## CDC27 – Cell division cycle protein 27 homolog, Homo sapiens (entries 1 to 293 of 587)

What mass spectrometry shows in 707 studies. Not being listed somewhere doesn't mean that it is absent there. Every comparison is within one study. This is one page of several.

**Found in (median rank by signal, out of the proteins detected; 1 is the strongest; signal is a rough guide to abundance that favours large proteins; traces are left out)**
• LM2 cells | no. 400 of 7400 (1 study)
• giant cell tumor of bone cells | no. 660 of 7000 (1 study)
• osteosarcoma cells | no. 710 of 7100 (1 study)
• bone marrow mesenchymal stem cells | no. 760 of 7100 (1 study)
• metastatic pancreatic ductal adenocarcinoma tumor | no. 810 of 7000 (1 study)
• K029A cells | no. 910 of 6600 (1 study)
• TIG-3 cells | no. 930 of 6700 (1 study)
• bone marrow reticulocytes | no. 490 of 1700 (1 study)
• germinal vesicle oocytes | no. 980 of 6000 (1 study)
• mesangial cells | no. 1100 of 6800 (1 study)
• A549 cells (Homo sapiens with Simian adenovirus Y25 with Severe acute respiratory syndrome coronavirus 2) | no. 1100 of 6400 (1 study)
• fibroblasts (Homo sapiens with Human betaherpesvirus 5) | no. 1200 of 6900 (1 study)
• fibroblasts (Homo sapiens with Murine respirovirus) | no. 1200 of 7300 (1 study)
• 1BR3-hTERT cells | no. 1200 of 7400 (1 study)
• osteoblasts | no. 1200 of 7100 (1 study)
• Flp-In T-REx 293 cells | no. 1300 of 8300 (1 study)
• GP2d cells | no. 1200 of 6200 (1 study)
• 293T cells (Homo sapiens with Severe acute respiratory syndrome coronavirus 2) | no. 1400 of 7600 (1 study)
• CHME3 cells | no. 970 of 3800 (1 study)
• fibroblasts (Homo sapiens with human cytomegalovirus) | no. 1300 of 6600 (1 study)
• KYSE-270 cells | no. 1400 of 8300 (1 study)
• OCI-Ly1 cells | no. 1400 of 7900 (1 study)
• Mast97 cells | no. 1500 of 8700 (1 study)
• 1321N1 cells | no. 1800 of 11000 (1 study)
• LNCaP AI cells | no. 1400 of 6700 (1 study)
• testis | no. 1300 of 5700 (1 study)
• Patu-T cells | no. 930 of 2800 (1 study)
• 2-cell embryo | no. 1400 of 6100 (1 study)
• MFM223 and MDA-MB-231 cells | no. 1500 of 6900 (1 study)
• SU.86.86 cells | no. 1700 of 7900 (1 study)
• MDA-MB-231-LM2 cells | no. 1400 of 5600 (1 study)
• pancreatic cancer cells | no. 1500 of 5900 (2 studies, 300 to 2600)
• aortic smooth muscle cells | no. 1400 of 5300 (1 study)
• BT-20 cells | no. 1700 of 8100 (1 study)
• RC-K8 cells | no. 1700 of 7800 (1 study)
• NALM-6 cells | no. 1800 of 8100 (1 study)
• MelJuSo cells | no. 1600 of 6700 (1 study)
• ovarian clear cell carcinoma cells | no. 1500 of 6100 (1 study)
• MAST109 cells | no. 1800 of 8700 (1 study)
• NCI-H1568 cells | no. 1700 of 7200 (1 study)
• SNU-C5 cells (Homo sapiens with Escherichia coli) | no. 1900 of 9100 (1 study)
• renal proximal tubular epithelial cells (Homo sapiens with BK polyomavirus) | no. 1800 of 7500 (1 study)
• SCaBER cells | no. 1500 of 5400 (1 study)
• cervical squamous cell carcinoma cells | no. 1700 of 6300 (1 study)
• mammary epithelial and breast cancer cell lines | no. 1400 of 4300 (1 study)
• dermal microvascular endothelial cells | no. 1700 of 6700 (2 studies, 1000 to 2400)
• urothelial cells | no. 1800 of 7500 (1 study)
• Ishikawa cells | no. 1700 of 6800 (1 study)
• pleura | no. 1600 of 5500 (1 study)
• HFFF-TERT fibroblasts (Homo sapiens with Vaccinia virus) | no. 1800 of 6900 (2 studies, 1500 to 2000)
• A549 cells (Homo sapiens with Influenza A virus) | no. 2000 of 8600 (3 studies, 1200 to 3200)
• A549-hACE2 cells (Homo sapiens with Severe acute respiratory syndrome coronavirus 2) | no. 1700 of 6700 (1 study)
• urothelial cells (Homo sapiens with BK polyomavirus) | no. 1900 of 7500 (1 study)
• GSC456 glioblastoma stem cells | no. 1800 of 7000 (1 study)
• MOLT-4 cells | no. 1600 of 5600 (2 studies, 1300 to 1900)
• SNU-C5 cells | no. 1900 of 8000 (1 study)
• A549-hACE2 cells | no. 1800 of 6700 (1 study)
• renal proximal tubular epithelial cells | no. 1900 of 7500 (1 study)
• MCF7 and T47D cells | no. 1900 of 7400 (1 study)
• SK-MEL-28 cells | no. 2300 of 11000 (1 study)
• trophectoderm-like cells | no. 2000 of 8600 (1 study)
• glioma stem cells | no. 1800 of 7000 (3 studies, 1800 to 3400)
• fibroblasts | no. 1800 of 6800 (5 studies, 1200 to 2600)
• pancreatic islets | no. 1500 of 4700 (1 study)
• U1 cells (Homo sapiens with Human immunodeficiency virus 1) | no. 1800 of 6400 (1 study)
• HT-1080 cells | no. 2000 of 8200 (3 studies, 790 to 2200)
• HFFF-TERT fibroblasts | no. 1900 of 6900 (2 studies, 1600 to 2100)
• Huh7 cells (Homo sapiens with MERS coronavirus) | no. 1900 of 6900 (1 study)
• iPSC-derived neuronal cells | no. 2000 of 7600 (1 study)
• cultured cancer cells | no. 2100 of 8300 (1 study)
• hepatocytes | no. 1600 of 4700 (2 studies, 1400 to 1700)
• COR-L24 cells | no. 2100 of 8500 (1 study)
• cultured breast cell line | no. 1900 of 6900 (1 study)
• embryoid bodies | no. 2000 of 7200 (1 study)
• HT-29 cells | no. 2100 of 8300 (4 studies, 1200 to 4000)
• JJN-3 cells | no. 2100 of 8400 (1 study)
• DLD-1 cells | no. 2100 of 7800 (4 studies, 560 to 2800)
• 293T cells | no. 1700 of 5400 (2 studies, 1300 to 2200)
• tumor pericytes | no. 1800 of 5600 (1 study)
• NB1 cells | no. 2200 of 8300 (2 studies, 1700 to 2700)
• THP-1 macrophages (Homo sapiens with Vaccinia virus) | no. 2000 of 7200 (1 study)
• SNU-423 cells | no. 1900 of 6600 (1 study)
• vertebra | no. 1800 of 5700 (1 study)
• MIA PaCa-2 cells | no. 2000 of 6500 (6 studies, 1600 to 3700)
• HFFF2 cells (Homo sapiens with Human betaherpesvirus 5) | no. 2000 of 6800 (1 study)
• U2OS cells | no. 1800 of 5400 (17 studies, middle half 1400 to 2500)
• T24 cells | no. 1900 of 5700 (3 studies, 1100 to 2500)
• UM-UC-3 cells | no. 1800 of 5200 (1 study)
• A549 cells (Homo sapiens with Severe acute respiratory syndrome coronavirus 2) | no. 1900 of 6000 (2 studies, 1700 to 2200)
• hepatocyte spheroids | no. 1500 of 3700 (1 study)
• MDA-MB-468 cells | no. 1900 of 6200 (4 studies, 930 to 2800)
• T-REx-293 cells | no. 2100 of 7100 (2 studies, 1700 to 2400)
• Jurkat cells | no. 2000 of 6500 (14 studies, middle half 1600 to 2400)
• Flp-In 293 cells | no. 2200 of 7700 (1 study)
• skin fibroblasts | no. 1700 of 4400 (3 studies, 1100 to 2400)
• Calu-3 cells (Homo sapiens with Severe acute respiratory syndrome coronavirus 2) | no. 2200 of 7400 (3 studies, 1800 to 4300)
• gastric cancer cell lines | no. 2200 of 7500 (1 study)
• KCNR cells | no. 2400 of 8700 (1 study)
• LS1034 cells | no. 2300 of 7900 (1 study)
• HEK293T cells | no. 2000 of 6200 (31 studies, middle half 1700 to 2400)
• low-grade serous ovarian cancer cells | no. 1500 of 3400 (1 study)
• pancreatic tumor | no. 2300 of 8200 (2 studies, 1700 to 3000)
• CD4+ T cells | no. 2300 of 7700 (2 studies, 2100 to 2500)
• H460 cells | no. 2100 of 6500 (1 study)
• HFFF-TERT fibroblasts (Homo sapiens with Human betaherpesvirus 5) | no. 2200 of 7000 (2 studies)
• synovial membrane | no. 2200 of 7000 (1 study)
• A1847 cells | no. 1700 of 4400 (1 study)
• SUM159PT cells | no. 2000 of 5600 (5 studies, 1300 to 2700)
• HPAC cells | no. 2100 of 6100 (1 study)
• foreskin fibroblasts | no. 2300 of 7200 (1 study)
• skull | no. 1900 of 5100 (1 study)
• neural progenitor cells | no. 2300 of 7300 (3 studies, 1900 to 3800)
• EA.hy926 cells | no. 2400 of 7900 (2 studies, 1500 to 3200)
• A549-ACE2 cells | no. 2000 of 5700 (3 studies, 860 to 2700)
• embryonic stem cells | no. 2300 of 7200 (5 studies, 1300 to 3800)
• T-ALL cells | no. 2300 of 7500 (1 study)
• iPSC-derived neural cells | no. 2500 of 8300 (1 study)
• A549 cells | no. 2200 of 6500 (21 studies, middle half 1500 to 2800)
• SK-N-BE(2) cells | no. 2200 of 6600 (2 studies, 2000 to 2400)
• A549 cells (Homo sapiens with Influenza B virus) | no. 2000 of 5300 (1 study)
• GAMG cells | no. 2200 of 6600 (1 study)
• HCT116 cells | no. 2100 of 6000 (24 studies, middle half 1700 to 2600)
• Hep3B2.1-7 cells | no. 2300 of 6600 (1 study)
• MRC-5 cells | no. 1900 of 4700 (2 studies, 1300 to 2500)
• MDA-MB-231 cells | no. 2000 of 5000 (28 studies, middle half 1600 to 2500)
• kidney tubular epithelial cells | no. 2700 of 9200 (1 study)
• HAP1 cells | no. 2300 of 7100 (11 studies, middle half 1400 to 2800)
• BT-549 cells | no. 2300 of 7000 (3 studies, 2200 to 3200)
• Huh7 cells (Homo sapiens with Severe acute respiratory syndrome coronavirus 2) | no. 2100 of 5900 (2 studies, 1900 to 2400)
• A549-ACE2 cells (Homo sapiens with Severe acute respiratory syndrome-related coronavirus) | no. 2100 of 5700 (1 study)
• U937 cells | no. 2100 of 5800 (5 studies, 1100 to 3000)
• HEL cells | no. 2100 of 5500 (1 study)
• PSN1 cells | no. 2700 of 8900 (1 study)
• K562 cells | no. 2200 of 6200 (19 studies, middle half 1500 to 2800)
• HEK293 cells | no. 2200 of 6000 (42 studies, middle half 1800 to 2600)
• Panc 10.05 cells | no. 2100 of 5500 (1 study)
• IMR-32 cells | no. 1600 of 3200 (1 study)
• iPS cells | no. 2400 of 7100 (2 studies, 2200 to 2700)
• BeWo b30 cells | no. 1800 of 4000 (1 study)
• HaCaT cells | no. 2600 of 7700 (2 studies, 2300 to 2800)
• MEG-01 cells | no. 2500 of 7300 (2 studies)
• A549-ACE2 cells (Homo sapiens with Severe acute respiratory syndrome coronavirus 2) | no. 2200 of 5700 (3 studies, 890 to 2900)
• LS180 cells | no. 3100 of 11000 (1 study)
• cancer cell lines | no. 2500 of 6900 (2 studies, 2000 to 2900)
• TT cells | no. 2700 of 8100 (1 study)
• cholangiocytes | no. 2600 of 7500 (1 study)
• D283 Med cells | no. 2900 of 9600 (1 study)
• mesenchymal stem cells | no. 2500 of 6900 (2 studies, 2000 to 3000)
• UT-7 cells | no. 2300 of 5900 (1 study)
• A2780 cells | no. 2600 of 7300 (3 studies, 560 to 3100)
• SW1990 cells | no. 2600 of 7000 (1 study)
• hTERT RPE-1 cells | no. 2600 of 7100 (3 studies, 1900 to 3500)
• SK-N-BE(2) cells (Homo sapiens with Human alphaherpesvirus 3) | no. 2300 of 5600 (1 study)
• HCT-15 cells | no. 2300 of 5400 (1 study)
• SH-SY5Y cells | no. 2700 of 7500 (11 studies, middle half 2100 to 3400)
• T47D cells | no. 2300 of 5600 (5 studies, 2200 to 3700)
• MRC-5 cells (Homo sapiens with Simian adenovirus Y25 with Severe acute respiratory syndrome coronavirus 2) | no. 2400 of 5900 (1 study)
• DAOY cells | no. 2400 of 5900 (2 studies, 2100 to 2700)
• MEL202 R625G-DEG cells | no. 2800 of 7900 (1 study)
• HLE-B3 cells | no. 2100 of 4600 (1 study)
• tumor | no. 2500 of 6200 (1 study)
• KM12L4a cells | no. 2400 of 5600 (1 study)
• DU145 cells | no. 2500 of 6200 (2 studies, 2400 to 2600)
• HFFF2 cells | no. 2600 of 6700 (1 study)
• SW480 cells | no. 2600 of 6900 (7 studies, 1200 to 3400)
• HUVEC-CS cells | no. 2500 of 5900 (1 study)
• iPSC-derived cardioids | no. 2200 of 4600 (1 study)
• HEL92.1.7 cells | no. 2400 of 5800 (1 study)
• ARPE-19 cells | no. 2900 of 8300 (1 study)
• BT-474 cells | no. 2400 of 5800 (4 studies, 2300 to 3500)
• NCI-H929 cells | no. 3000 of 8500 (1 study)
• stem cell-derived cerebral organoids | no. 2400 of 5600 (1 study)
• A549 cells (Homo sapiens with Human adenovirus C serotype 5) | no. 2400 of 5600 (1 study)
• melanoma | no. 2800 of 7400 (2 studies, 2000 to 3500)
• HEK293 Flp-In cells | no. 3000 of 8400 (1 study)
• OCI cells | no. 1700 of 2900 (1 study)
• RKO cells | no. 2400 of 5600 (6 studies, 1700 to 3000)
• SKOV3-IP1 cells | no. 2600 of 6300 (1 study)
• Huh7 cells | no. 2800 of 7400 (9 studies, middle half 2400 to 3200)
• PC-3 and PC-3M cells | no. 1700 of 2600 (1 study)
• PC-3 cells | no. 2600 of 6400 (5 studies, 2400 to 3400)
• glioblastoma cells | no. 3000 of 8700 (2 studies, 1900 to 4200)
• SK-MEL-2 cells | no. 2700 of 6600 (1 study)
• Ramos cells | no. 2400 of 5500 (4 studies, 1800 to 4700)
• A-498 cells | no. 2800 of 7400 (1 study)
• brain microvascular endothelial cells | no. 2300 of 4900 (5 studies, 2100 to 3700)
• SF188 cells | no. 1700 of 2800 (1 study)
• luminal progenitor cells | no. 2500 of 5800 (1 study)
• iPSC-derived cardiac cells | no. 2700 of 6800 (1 study)
• lymphoma cell lines | no. 3200 of 9100 (1 study)
• HFFF-TERT fibroblasts (Homo sapiens with human cytomegalovirus) | no. 2500 of 5800 (1 study)
• MOLM-13 cells | no. 2600 of 5800 (3 studies, 1800 to 3400)
• urothelial tumoroids | no. 2100 of 3800 (1 study)
• skeletal muscle | no. 2400 of 5100 (1 study)
• neural stem cells | no. 3100 of 8400 (2 studies, 3000 to 3200)
• Caco-2 cells | no. 2800 of 6800 (3 studies, 2000 to 4100)
• CD8+ T cell clones | no. 1800 of 2800 (1 study)
• MM.1S cells | no. 2700 of 6400 (6 studies, 2000 to 4100)
• CD8+ CAR-T cells | no. 2700 of 6400 (1 study)
• aortic endothelial cells | no. 3200 of 8600 (1 study)
• A431 cells | no. 3000 of 8000 (2 studies, 2700 to 3400)
• MCF-7 cells | no. 2700 of 6400 (17 studies, middle half 1900 to 3200)
• OKF6/TERT1 cells | no. 2200 of 4100 (1 study)
• retinal pigment epithelium | no. 2900 of 7100 (1 study)
• HPNE cells | no. 2400 of 4900 (1 study)
• KG-1 cells | no. 2700 of 6000 (1 study)
• iPSC-derived astrocytes (Homo sapiens with JC polyomavirus) | no. 3000 of 7600 (1 study)
• HEK293A cells | no. 2300 of 4400 (1 study)
• SET-2 cells | no. 2700 of 5900 (1 study)
• LX-2 cells | no. 3000 of 7300 (2 studies, 2700 to 3200)
• HMC3 cells | no. 3100 of 8100 (2 studies, 2400 to 3800)
• BE(2)-C cells | no. 3000 of 7400 (1 study)
• HL-60 cells | no. 2600 of 5500 (4 studies, 2000 to 3200)
• brain endothelial cells | no. 3200 of 8500 (1 study)
• breast tumor | no. 2500 of 5000 (2 studies, 1900 to 3100)
• RD cells | no. 3100 of 7700 (2 studies, 2900 to 3300)
• urothelial tumor cells | no. 2100 of 3700 (1 study)
• KG-1a cells | no. 2700 of 6000 (1 study)
• MCF10A cells | no. 3000 of 7200 (5 studies, 2000 to 3500)
• SNU-387 cells | no. 2800 of 6300 (2 studies, 2200 to 3400)
• WM239A cells | no. 3000 of 7200 (1 study)
• pelvis | no. 2600 of 5400 (1 study)
• OECM-1 cells | no. 2900 of 6700 (1 study)
• MD55A3 cells | no. 3100 of 7700 (1 study)
• HepG2 cells | no. 2900 of 6400 (16 studies, middle half 2300 to 3200)
• SD-1 cells | no. 2700 of 5700 (1 study)
• RS4;11 cells | no. 2700 of 5800 (1 study)
• Caco-2 cells (Homo sapiens with Severe acute respiratory syndrome coronavirus 2) | no. 2600 of 5100 (4 studies, 2100 to 2700)
• LM3 cells | no. 2600 of 5300 (1 study)
• N/TERT-1 keratinocytes | no. 3000 of 6900 (1 study)
• iPSC-derived midbrain progenitor cells | no. 3000 of 6700 (1 study)
• bone marrow plasma cells | no. 2800 of 5900 (1 study)
• Kasumi-1 cells | no. 2400 of 4500 (3 studies, 2100 to 3100)
• HaCaT cells (Homo sapiens with Human alphaherpesvirus 1) | no. 2800 of 5800 (1 study)
• RPMI-8226 cells | no. 2900 of 6200 (2 studies, 2800 to 3000)
• Calu-3 cells | no. 3200 of 7400 (2 studies, 2100 to 4200)
• BJ-5ta cells | no. 2900 of 6400 (1 study)
• OCI-AML2 cells | no. 2700 of 5200 (2 studies, 2500 to 2800)
• HUVEC | no. 3000 of 6500 (5 studies, 2700 to 3900)
• cardiac endothelial cells | no. 3400 of 8400 (1 study)
• THP-1 cells | no. 2900 of 6100 (9 studies, middle half 2100 to 3100)
• LN-229 cells | no. 2000 of 2900 (1 study)
• Panc-1 cells | no. 3000 of 6600 (5 studies, 2100 to 3600)
• NB4 cells | no. 2900 of 6000 (1 study)
• OVCAR-3 cells | no. 3500 of 8700 (2 studies, 2800 to 4200)
• MNT-1 cells | no. 2800 of 5800 (2 studies, 1900 to 3700)
• KBM-7 cells | no. 3200 of 7500 (1 study)
• cancer-associated fibroblasts | no. 3100 of 6700 (2 studies, 2400 to 3700)
• ES-2 cells | no. 2600 of 4800 (1 study)
• colon cancer cells | no. 2900 of 6100 (1 study)
• T2 cells | no. 2600 of 4700 (1 study)
• SW620 cells | no. 3100 of 6800 (3 studies, 2400 to 3400)
• 451Lu cells | no. 2400 of 4000 (1 study)
• HFF-1 cells (Homo sapiens with Human betaherpesvirus 5) | no. 2700 of 5100 (1 study)
• JHOC-5 cells | no. 3100 of 6900 (2 studies, 2600 to 3600)
• neuroblastoma cells | no. 2300 of 3800 (1 study)
• OVCAR-8 cells | no. 3000 of 6300 (2 studies, 2000 to 4000)
• AC16 cells | no. 3000 of 6500 (2 studies, 3000 to 3100)
• pancreatic stellate cells | no. 2500 of 4200 (1 study)
• OCI-AML3 cells | no. 3000 of 6000 (1 study)
• BLM cells | no. 3300 of 7700 (1 study)
• lung endothelial cells | no. 3500 of 8500 (1 study)
• SCC13 cells | no. 2500 of 4400 (1 study)
• Ewing sarcoma cells | no. 3300 of 7300 (1 study)
• SW1463 cells | no. 3500 of 8600 (1 study)
• pericytes | no. 3100 of 6500 (1 study)
• kidney endothelial cells | no. 3600 of 8500 (1 study)
• A673 cells | no. 3000 of 5900 (2 studies, 2900 to 3000)
• SK-BR-3 cells | no. 2900 of 5600 (1 study)
• valve interstitial cells | no. 3400 of 7600 (1 study)
• Huh7 cells (Homo sapiens with SARS coronavirus) | no. 3100 of 6500 (1 study)
• CD4+ CAR-T cells | no. 2800 of 5100 (1 study)
• OCI-AML5 cells | no. 3000 of 5900 (1 study)
• C-28/I2 cells | no. 2400 of 3800 (1 study)
• Caki-2 cells | no. 2300 of 3300 (1 study)
• NT2-D1 cells | no. 2700 of 4800 (1 study)
• SIG-M5 cells | no. 3000 of 5800 (1 study)
• PNT1A cells | no. 2900 of 5300 (1 study)
• MV4-11 cells | no. 3300 of 7000 (4 studies, 2800 to 3800)
• blastocyst | no. 3000 of 5800 (1 study)
• LNCaP cells | no. 3200 of 6400 (4 studies, 2800 to 3300)
• SEM cells | no. 3600 of 8100 (1 study)
• OE33 cells | no. 2900 of 5500 (1 study)
• H4 cells | no. 2900 of 5100 (1 study)
• PLB-985 cells | no. 3100 of 5900 (1 study)
• HFF-1 cells | no. 2900 of 5400 (3 studies, 2600 to 3100)
• Expi293F cells | no. 2300 of 3400 (1 study)
• liver endothelial cells | no. 3700 of 8400 (1 study)
• bladder cancer cell lines | no. 2800 of 4900 (1 study)
• A375 cells | no. 3200 of 6200 (10 studies, middle half 2500 to 3500)
• EGI-1 cells | no. 3100 of 5800 (1 study)
• monocyte-derived mature dendritic cells (Homo sapiens with Human alphaherpesvirus 1) | no. 2500 of 3900 (1 study)
• KM12 cells | no. 3300 of 6700 (1 study)